## wzc (non-specific protein-tyrosine kinase), Flavobacterium johnsoniae [A5FN22]

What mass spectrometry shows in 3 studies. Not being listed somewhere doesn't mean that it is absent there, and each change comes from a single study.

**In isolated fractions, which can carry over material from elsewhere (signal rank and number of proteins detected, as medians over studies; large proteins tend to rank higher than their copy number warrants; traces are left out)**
cultured cells, membranes [no. 140 of 1700 (2 studies, 89 to 180)]
cultured cells, outer membrane [no. 410 of 1800 (1 study)]
cultured cells, soluble fraction [no. 620 of 2400 (1 study)]